**Mus musculus Mrps30, Large ribosomal subunit protein mL65 [Q9D0G0]**

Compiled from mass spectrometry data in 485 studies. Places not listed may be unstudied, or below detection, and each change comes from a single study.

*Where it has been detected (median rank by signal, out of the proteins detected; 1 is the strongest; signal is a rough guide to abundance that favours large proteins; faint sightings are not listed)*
Y1 cells; #350 of 3400 (1 study)
colon epithelium (Mus musculus with Citrobacter rodentium); #940 of 6300 (1 study)
cancer-associated fibroblasts; #980 of 5500 (1 study)
Hepa 1-6 cells; #1200 of 7800 (1 study)
cardiomyocytes; #900 of 3900 (2 studies, 780 to 1000)
intestinal villus; #480 of 1000 (1 study)
KP-1 cells; #900 of 3600 (1 study)
hepatoma cells; #1400 of 8600 (1 study)
intestinal smooth muscle; #480 of 960 (1 study)
right ventricle; #1100 of 4900 (3 studies, 1000 to 1400)
left ventricle; #1200 of 4800 (5 studies, 800 to 1400)
Neuro-2a cells; #1200 of 5200 (4 studies, 1000 to 1500)
small intestine epithelium; #1200 of 4200 (2 studies)
heart left ventricle; #1200 of 4200 (5 studies, 830 to 1800)
KPK cells; #1100 of 3700 (1 study)
adipose tissue; #1500 of 6500 (1 study)
right atrium; #1400 of 5500 (2 studies, 1100 to 1700)
left atrium; #1400 of 5300 (2 studies, 1100 to 1700)
NSC-34 cells; #1500 of 6300 (1 study)
diaphragm; #1500 of 6100 (1 study)
spinal cord neural stem cells; #1400 of 5400 (1 study)
colon epithelial cells; #1400 of 4700 (5 studies, 1000 to 2400)
kidney tubules; #1600 of 6100 (2 studies, 1300 to 1900)
skeletal muscle fibers; #880 of 1800 (1 study)
J774A.1 cells; #1600 of 5900 (1 study)
brown adipose tissue; #1400 of 4500 (10 studies, middle half 1200 to 1500)
activated CD4+ T cells; #1400 of 4600 (2 studies, 1100 to 1700)
heart infarct border zone; #1100 of 2900 (1 study)
LM3 cells; #1600 of 5800 (1 study)
intestinal organoids; #1500 of 4600 (3 studies, 1100 to 1700)
immortalized bone marrow-derived macrophages; #1600 of 5100 (3 studies, 1100 to 3000)
intestinal epithelial cells; #1900 of 7300 (1 study)
CGR8 cells; #1700 of 6000 (1 study)
hematopoietic progenitor cells; #1800 of 6600 (1 study)
AML12 cells; #1800 of 5800 (2 studies, 1700 to 1800)
embryo; #1800 of 5700 (1 study)
proximal colon; #1800 of 5900 (1 study)
kidney medullary cells; #1500 of 4200 (1 study)
osteoclasts; #1400 of 3400 (1 study)
head; #1800 of 5800 (1 study)
heart; #1500 of 3800 (30 studies, middle half 1200 to 1800)
N9 microglia; #1900 of 6300 (1 study)
soleus muscle; #1700 of 4800 (5 studies, 1200 to 2900)
RAW264.7 cells; #1800 of 5300 (3 studies, 1500 to 2000)
primary myoblasts; #1800 of 5000 (2 studies, 1100 to 2400)
posterior presomitic mesoderm; #2100 of 7400 (1 study)
Ba/F3 cells; #1800 of 4900 (3 studies, 1700 to 2000)
kidney; #1800 of 5200 (23 studies, middle half 1600 to 2300)
blood progenitor cells; #2300 of 8300 (1 study)
skeletal muscle; #1500 of 3700 (9 studies, middle half 1300 to 2400)
hepatocytes; #1800 of 4900 (4 studies, 760 to 2000)
jejunum; #2100 of 6700 (2 studies, 1500 to 2700)
distal colon; #2000 of 6000 (1 study)
neuroblastoma tumor; #2300 of 8200 (2 studies, 2000 to 2700)
liver-recruited macrophages; #1800 of 4600 (1 study)
induced regulatory T cells; #1600 of 3800 (1 study)
B16-F10 cells; #2200 of 7400 (1 study)
mIMCD-3 cells; #1900 of 5100 (2 studies, 1600 to 2100)
IMG microglial cells; #2300 of 7700 (2 studies, 2000 to 2600)
gastruloids; #1900 of 5000 (1 study)
somites; #2300 of 7500 (1 study)
γδT17 cells; #2100 of 6100 (1 study)
ileum; #2100 of 6100 (1 study)
Th17 cells; #1800 of 4600 (2 studies, 1600 to 2000)
Hoxb8 progenitor cells; #1900 of 4800 (1 study)
large intestine; #2300 of 7300 (1 study)
oocytes; #1900 of 4800 (2 studies, 1500 to 2400)
spinal cord macrophages; #2500 of 8400 (1 study)
ML-1 cells; #2300 of 7000 (1 study)
spermatogonia; #2400 of 7300 (1 study)
anterior presomitic mesoderm; #2400 of 7500 (1 study)
small intestine; #2200 of 6000 (2 studies, 2100 to 2200)
fibroblasts; #2300 of 6400 (2 studies, 1500 to 3000)
spinal cord stem cell cultures; #2000 of 4900 (1 study)
C2C12 cells; #2200 of 6100 (2 studies, 2200 to 2300)
CD8+ T cells; #2300 of 6600 (13 studies, middle half 2200 to 2600)
iKras PDAC cells; #2100 of 5100 (1 study)
embryonic stem cells; #2100 of 5200 (21 studies, middle half 1700 to 2400)
cardiac outflow tract; #2300 of 6200 (1 study)
activated splenocytes; #2100 of 5000 (1 study)
LLC cells; #2200 of 5500 (1 study)
BMA3.1A7 cells; #2200 of 5500 (1 study)
cytotoxic T cells; #2400 of 6600 (5 studies, 2100 to 2700)
MH22a cells; #2400 of 6300 (1 study)
neural stem cells; #2400 of 6500 (2 studies, 1700 to 3100)
B cells; #2500 of 6800 (2 studies, 2200 to 2800)
blastocyst; #2000 of 4400 (3 studies, 2000 to 2400)
cerebellum; #2600 of 7000 (2 studies, 1800 to 3300)
primary neurons; #2900 of 9200 (1 study)
activated B cells; #2700 of 7800 (2 studies, 2300 to 3100)
cortical neurons; #2300 of 5800 (6 studies, 1900 to 3700)
midbrain; #2200 of 5100 (1 study)
gastric epithelial cells; #2000 of 4400 (1 study)
lymph node fibroblastic reticular cells; #1600 of 2800 (1 study)
cortical neurons (Mus musculus with West Nile virus); #2200 of 4800 (1 study)
liver; #2300 of 5200 (67 studies, middle half 1800 to 2500)
naive CD4+ T cells; #2000 of 4200 (2 studies, 1900 to 2100)
immortalized macrophages; #1900 of 3400 (2 studies, 1300 to 2400)
forebrain excitatory neurons; #2200 of 4700 (1 study)
NIH-3T3 cells; #2300 of 5300 (6 studies, 1700 to 3100)
thymus; #2800 of 7800 (3 studies, 2100 to 3000)
reprogrammed hepatocytes; #2000 of 3800 (1 study)
MEF cells; #2300 of 5100 (1 study)
spermatocytes; #2700 of 7000 (1 study)
BV-2 cells; #2500 of 6200 (3 studies, 1900 to 2700)
gastrocnemius muscle; #2200 of 4700 (2 studies, 2200 to 2300)
glomerulus; #2300 of 5100 (4 studies, 1500 to 4200)
hippocampal neurons; #2800 of 7300 (2 studies, 2600 to 3000)
blood myeloid cells; #2600 of 6000 (1 study)
embryo head; #2800 of 7400 (1 study)
small cell lung cancer cells; #2500 of 5700 (1 study)
tibialis anterior muscle; #1800 of 3000 (1 study)
CD4+ T cells; #2800 of 7100 (7 studies, 2200 to 3300)
muscle; #2000 of 3500 (1 study)
bEnd.3 cells; #2400 of 5300 (2 studies, 2300 to 2500)
intestinal crypts; #2100 of 3800 (2 studies, 1300 to 2800)
prefrontal cortex; #2600 of 6200 (3 studies, 2600 to 2900)
muscle satellite cells; #1800 of 2700 (1 study)
colon; #2300 of 4400 (8 studies, middle half 1800 to 2600)
B16 cells; #2600 of 5600 (1 study)
pancreatic cancer organoids; #2500 of 5100 (1 study)
quadriceps muscle; #2400 of 4700 (2 studies, 2000 to 2700)
lung fibroblasts; #2900 of 7100 (1 study)
Th2 cells; #3000 of 7200 (2 studies, 2600 to 3300)
muscle stem cells; #2700 of 5900 (2 studies, 2600 to 2700)
MutuDC cells; #2800 of 6400 (1 study)
gonadal adipose tissue; #2800 of 6400 (1 study)
T cells; #2800 of 6100 (3 studies, 1600 to 2900)
tenocytes; #2800 of 6200 (1 study)
primary hepatocytes; #2500 of 4900 (2 studies, 2100 to 2900)
olfactory bulb; #2200 of 3600 (1 study)
cecum; #2300 of 4200 (1 study)
mini-oocytes; #2800 of 6000 (1 study)
cultured hippocampal neurons; #2400 of 4400 (1 study)
lymph node T cells; #3100 of 7000 (1 study)
mixed forebrain culture; #2100 of 3300 (1 study)
epididymal white adipose tissue; #2900 of 6100 (2 studies, 2800 to 2900)
AML cells; #2700 of 5600 (1 study)
microglia; #3200 of 7400 (3 studies, 2500 to 3300)
cortical astrocytes; #3000 of 6500 (1 study)
dentate gyrus; #2300 of 3800 (2 studies, 1500 to 3000)
pancreatic islets; #3100 of 7200 (4 studies, 3000 to 3400)
preCFU-E bone marrow progenitors; #2500 of 4400 (1 study)
bone marrow inflammatory monocytes; #3000 of 6700 (1 study)
embryonic fibroblasts; #3000 of 6400 (17 studies, middle half 2300 to 3300)
spleen B cells; #2900 of 5900 (2 studies, 2800 to 2900)
neocortex; #2700 of 5100 (1 study)
lung adenocarcinoma cells; #2800 of 5500 (1 study)
retina; #3000 of 6500 (4 studies, 2100 to 4100)
podocytes; #3300 of 7400 (1 study)
bone marrow pro/pre-B cells; #2500 of 4200 (1 study)
splenic red pulp macrophages; #3100 of 6400 (1 study)
retinal progenitor cells; #2600 of 4700 (1 study)
preosteoclasts; #2900 of 5600 (1 study)
T-cell blasts; #2500 of 4100 (1 study)
naive CD8+ T cells; #2500 of 4300 (1 study)
embryonic cerebral cortex; #3100 of 6200 (2 studies, 2600 to 3500)
marginal zone B cells; #2700 of 4900 (1 study)
splenic marginal zone B cells; #2700 of 4900 (1 study)
testis; #3500 of 7800 (4 studies, 2700 to 5600)
subcutaneous white adipose tissue; #3100 of 6100 (3 studies, 2900 to 3600)
astrocytes; #3200 of 6800 (2 studies, 2100 to 4400)
Hoxb8-derived neutrophils; #2500 of 3900 (1 study)
hippocampus; #3000 of 5600 (14 studies, middle half 2700 to 3800)
subcutaneous adipose tissue; #3700 of 8700 (1 study)
round spermatids; #3300 of 7000 (1 study)
glomeruli; #4000 of 9700 (1 study)
spleen; #3300 of 6600 (11 studies, middle half 2500 to 4000)
cerebral cortex; #3300 of 6800 (5 studies, 2300 to 4300)
thalamus; #3800 of 8800 (1 study)
visceral adipose tissue; #3800 of 8700 (1 study)
cortical cultures (Mus musculus with Human alphaherpesvirus 1); #2600 of 4100 (1 study)
brain; #3300 of 6600 (23 studies, middle half 2600 to 3500)
cortical cultures; #2700 of 4200 (1 study)
sperm; #2800 of 4700 (2 studies, 2300 to 3300)
bone marrow-derived macrophages; #3300 of 6300 (5 studies, 2500 to 4000)
lung tumor; #3100 of 5500 (1 study)
GT1-7 cells; #2500 of 3700 (1 study)
cultured microglia; #3500 of 7000 (1 study)
pancreas; #3600 of 7400 (2 studies, 3200 to 4000)
CLU177 cells; #2700 of 4100 (1 study)
dorsal root ganglion; #3800 of 7900 (3 studies, 2400 to 4200)
brain endothelial cells; #3200 of 5500 (3 studies, 2600 to 4300)
Pfa1 cells; #2800 of 4100 (1 study)
stomach; #3800 of 7700 (3 studies, 2900 to 3900)
bone marrow monocytes; #2800 of 4100 (1 study)
late 2-cell embryo; #3100 of 5200 (2 studies, 3100 to 3200)
bone marrow; #3800 of 7600 (2 studies, 2900 to 4700)
ovary; #3600 of 6900 (2 studies, 3500 to 3700)
kidney glomerulus; #4100 of 8800 (1 study)
intestine; #3800 of 7600 (3 studies, 2000 to 5200)
sciatic nerve; #3700 of 7100 (2 studies, 3600 to 3900)
pancreatic cancer cells; #3700 of 7100 (1 study)
E0771 cells; #3400 of 6000 (1 study)
preMegE bone marrow progenitors; #2900 of 4200 (1 study)
gonadal white adipocytes; #3900 of 7600 (1 study)
MIN6 cells; #4100 of 8300 (1 study)
striatum; #3400 of 5700 (5 studies, 2200 to 4000)
forebrain; #4100 of 7600 (1 study)
colon (Mus musculus with Citrobacter rodentium); #3300 of 4700 (1 study)
paw skin; #4000 of 6900 (2 studies, 3600 to 4300)
cortex; #4000 of 6700 (1 study)
late 1-cell embryo; #3500 of 5200 (2 studies, 3300 to 3700)
hypothalamus; #4000 of 6700 (4 studies, 3800 to 4500)
peritoneal macrophages; #4100 of 6800 (1 study)
thoracic aorta; #4500 of 7900 (1 study)
pluripotent stem cells; #4400 of 7000 (1 study)
lung; #4600 of 7400 (8 studies, middle half 4300 to 5300)

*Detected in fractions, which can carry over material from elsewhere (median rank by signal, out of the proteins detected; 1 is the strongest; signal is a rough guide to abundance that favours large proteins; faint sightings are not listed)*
macrophages, ribosomes; #200 of 1400 (1 study)
neocortex, 80S ribosomes; #380 of 2200 (1 study)
iKras PDAC cells, RNA-bound proteins (OOPS interface); #380 of 2200 (1 study)
heart, mitochondria; #310 of 1300 (3 studies, 280 to 360)
heart, membranes; #690 of 4900 (1 study)
8661 pancreatic cancer cells, culture medium; #580 of 2600 (1 study)
mesothelial cells, membranes; #900 of 6000 (1 study)
brown adipose tissue, mitochondria; #790 of 4300 (1 study)
brain and spinal cord, myelin; #810 of 4400 (1 study)
brown adipocytes, mitochondria; #760 of 3200 (1 study)
stem cells, chromatin; #1100 of 4300 (1 study)
hepatic stellate cells, membranes; #1000 of 3900 (1 study)
small intestinal epithelial cells, membranes; #1400 of 6400 (1 study)
embryonic stem cells, nucleus; #1700 of 6700 (1 study)
heart left ventricle, soluble fraction; #1500 of 5500 (1 study)
cerebral cortex, synaptosomes; #1900 of 8100 (1 study)
hippocampus, synaptosomes; #1900 of 8100 (1 study)
liver, cytoplasm; #1800 of 6600 (1 study)
cerebral cortex, synaptoneurosomes; #2200 of 8600 (1 study)
C2C12 cells, cytoplasm; #2000 of 6900 (1 study)
bone marrow, membranes; #2500 of 8500 (1 study)

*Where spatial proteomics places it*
mitochondrion; cortical neurons, primary neurons, liver, E14TG2a cells, RAW264.7 cells

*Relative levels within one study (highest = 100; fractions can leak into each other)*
right ventricle 100, left ventricle 83, left atrium 43, right atrium 42
kidney 100, lung 12, thymus 12, spleen 10
blastocyst 100, morula 71, 8-cell embryo 65, 4-cell embryo 43, down to MII oocytes 32
BV-2 cells 100, cultured microglia 28, microglia 13
heart 100, small intestine 55, large intestine 54, kidney 50, down to lung 22
dorsal spinal cord 100, dorsal root ganglion 11, paw skin 7, sciatic nerve 4
fractions of 4T1 cells: motile vesicles 100, blebbisomes 52, 2800 g pellet 16, large extracellular vesicles 4, down to small extracellular vesicles 1

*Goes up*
anti-CD40 + IL-4 (40 h) vs naive, in B cells purified from lymph nodes of adult C57BL/6 mice: 2x (n=3)
anti-IgM (40 h) vs naive, in B cells purified from lymph nodes of adult C57BL/6 mice: 1.9x (n=3)
anti-IgM + anti-CD40 (40 h) vs naive, in B cells purified from lymph nodes of adult C57BL/6 mice: 2.4x (n=3)
anti-IgM + anti-CD40 + IL-4 (40 h) vs naive, in B cells purified from lymph nodes of adult C57BL/6 mice: 2.4x (n=3)
anti-IgM + IL-4 (40 h) vs naive, in B cells purified from lymph nodes of adult C57BL/6 mice: 2.1x (n=3)
blastocyst vs full-grown oocyte, in blastocysts from C57BL/6J female x PWK/PhJ male mice, cultured in vitro from 8-cell embryos vs full-grown oocytes of C57BL/6J female mice: 10x (n=2)
CD3/CD28 stimulation for 48 h vs not stimulated, Foxk1 knockout, in CD8+ T cells from wild-type mice: 2x (n=4)
CYLD-deficient vs wild-type, day 3 of reprogramming, in mouse embryonic fibroblasts and early iPSC colonies during reprogramming with Yamanaka factors: 1.6x (n=3)
CYLD-deficient vs wild-type, day 4 of reprogramming, in mouse embryonic fibroblasts and early iPSC colonies during reprogramming with Yamanaka factors: 1.7x (n=3)
day 3 vs day 0 of reprogramming, CYLD-deficient, in mouse embryonic fibroblasts and early iPSC colonies during reprogramming with Yamanaka factors: 1.7x (n=3)
Clpp knockout plus Lonp1 knockdown vs control, in immortalized mouse embryonic fibroblasts: 1.8x (n=3)
CLPP siRNA vs non-targeting control siRNA, in mouse embryonic fibroblasts: 2.4x (n=4)
RAPIDASH eluate vs sucrose cushion pellet, in ribosome-associated proteins enriched by RAPIDASH from mouse E14 embryonic stem cells vs ribosome-containing sucrose cushion pellet from mouse E14 embryonic stem cells: 1.4x (n=3)
COX10 knockout vs wild type, in gastrocnemius muscle of adult male mice: 3.5x (n=3)
Lrpprc knockout vs control, in Percoll-purified mitochondria from hearts of mice: 2.3x (n=3)
4 weeks vs 1 week of age, in kidney of C57BL/6J mice: 1.5x (n=10)
liver-specific Lonp1 knockout vs wild type, in liver of mice: 2.2x (n=3)
4F mini-oocytes (day 21) vs in vivo fully grown oocytes, in oocyte-like cells (mini-oocytes) induced in culture from mouse embryonic stem cells vs fully grown oocytes collected from ovaries of mice: 2.2x (n=3)
8F mini-oocytes (day 21) vs in vivo fully grown oocytes, in oocyte-like cells (mini-oocytes) induced in culture from mouse embryonic stem cells vs fully grown oocytes collected from ovaries of mice: 2.1x (n=3)
24 h 2D culture of primary hepatocytes vs whole liver, in primary hepatocytes isolated from liver of adult male C57BL/6NTac mice and 2D-cultured vs liver of adult male C57BL/6NTac mice: quantified only in Cultured 24 h (n=8)
cold (5 °C) vs thermoneutral (30 °C), 3 weeks, in subcutaneous white adipose tissue of male C57BL/6J mice: 2.8x (n=5)

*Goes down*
high-fat diet vs normal chow diet, in interscapular brown adipose tissue of mice: 1.4x (n=4)
DSS colitis day 10 vs healthy, in decellularized extracellular matrix of colon from mice: 2.7x (n=5)
Usp30 knockout vs wild type, IL-2 maintained, in in vitro activated cytotoxic T lymphocytes from mouse, maintained in IL-2: 4.1x (n=4)
Usp30 knockout vs wild type, both restimulated with anti-CD3 for 4.5 h, in in vitro activated cytotoxic T lymphocytes from mouse, maintained in IL-2: 3.6x (n=4)
Usp30 knockout vs wild type, both restimulated with anti-CD3 for 4.5 h plus cycloheximide, in in vitro activated cytotoxic T lymphocytes from mouse, maintained in IL-2: 5.5x (n=4)
1.5 mM IMT (48 h) vs untreated control, in mouse embryonic fibroblasts: 4.9x (n=4)
Ssbp1 knockout vs control, in ultrapure mitochondria isolated from hearts of 17-week-old mice: 1.6x (n=5)
Polrmt knockout vs control, in Percoll-purified mitochondria from hearts of mice: 5.8x (n=9)
Tfam knockout vs control, in Percoll-purified mitochondria from hearts of mice: 5x (n=2)
Twnk knockout vs control, in Percoll-purified mitochondria from hearts of mice: 7x (n=3)
Rbm20 R636Q knock-in vs wild type, in NP-40 soluble fraction of left ventricles of 14-17 week old mice: 1.4x (n=6)
day 4 neutrophils vs day 0 progenitors, control cells, in neutrophils differentiated from mouse Hoxb8 cells for 4 days vs mouse Hoxb8 cell-derived progenitors, before differentiation: 1.6x (n=3)
LPS (6 h) vs untreated, in MARCKS knockout cells, in immortalized mouse macrophages with CRISPR MARCKS knockout: 1.6x (n=3)
high-fat diet-induced obesity vs chow-fed control, in inguinal white adipose tissue of adult male C57BL/6J mice: 1.6x (n=5)
IMT vs vehicle, both on a chow diet, in liver tissue of adult male C57BL/6N mice on a chow diet: 5.4x (n=3)
IMT vs vehicle, both on a high-fat diet, in liver tissue of adult male C57BL/6N mice on a high-fat diet: 5.5x (n=3)
IMT vs vehicle, both on a chow diet, in ultrapure mitochondria isolated from liver of adult male C57BL/6N mice on a chow diet: 3.9x (n=3)
IMT vs vehicle, both on a high-fat diet, in ultrapure mitochondria isolated from liver of adult male C57BL/6N mice on a high-fat diet: 3.8x (n=3)
hepatocyte-specific Atg7 knockout vs control, in cytoplasmic fraction of livers from 3-month-old C57BL/6 mice: 1.5x
day 21 vs day 7 of osteogenic differentiation, in matrix vesicles isolated from extracellular matrix of MC3T3-E1 mouse osteoblast cultures: 2.2x (n=3)
postnatal day 15 vs day 10, in oocytes isolated from mouse ovaries: 2.2x (n=6)
Pkp2 conditional knockout vs control, in right ventricle of mice: 1.5x (n=5)
CAG-TFAM overexpression vs control, in skeletal muscle of C57BL/6N mice: 4.1x (n=4)

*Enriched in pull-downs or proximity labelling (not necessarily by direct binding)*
UV cross-linked vs non-cross-linked, wild type, in RNA-bound peptides from brain cells of 12-week-old wild-type and R6/2 Huntington's disease model mice: 88x (n=5)
UV cross-linked vs non-cross-linked, R6/2 model, in RNA-bound peptides from brain cells of 12-week-old wild-type and R6/2 Huntington's disease model mice: 120x (n=5)
photocatalyst CAT-S labeling vs no-catalyst control, in streptavidin pull-downs of mitochondrial proximity-labeled proteins from dissociated kidney cells of healthy C57BL/6 mice: 3.1x (n=3)
SSBP1 antibody vs PABPC1 antibody, in antibody-guided proximity-labeling pull-downs from mouse RAW264.7 macrophage cells: 2.6x (n=3)

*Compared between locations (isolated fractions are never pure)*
MoVes vs small EVs, in extracellular vesicles from mouse 4T1 breast cancer cells: 190x higher (n=3)
MoVes vs large EVs, in extracellular vesicles from mouse 4T1 breast cancer cells: 21x higher (n=3)
CD11b-high vs CD11b-low precursors, both from control mice, in Mus musculus bone marrow monocytes: 1.6x lower (n=4)
dorsal spinal cord vs dorsal root ganglia, in Mus musculus: 9.5x higher (n=6)
heart vs skeletal muscle mitochondria, fed, in Mus musculus mitochondria: 3.5x higher (n=5)
kidney vs brain, in Mus musculus: 1.6x higher (n=2)
kidney vs brain, in Mus musculus: 1.5x higher (n=2)
left atrium vs left ventricle, in heart tissue of mice: 1.9x lower (n=3)
liver vs brain, in Mus musculus: 1.5x higher (n=2)
liver vs brain, in Mus musculus: 1.4x higher (n=2)
lung vs kidney, in Mus musculus: 9.7x lower (n=3)
lung vs liver, ZT7, in Mus musculus nuclear extract: 1.7x lower (n=3)
nucleus vs cytosol, in mouse neural stem cells: 1.6x higher (n=4)
right atrium vs right ventricle, in heart tissue of mice: 2.4x lower (n=3)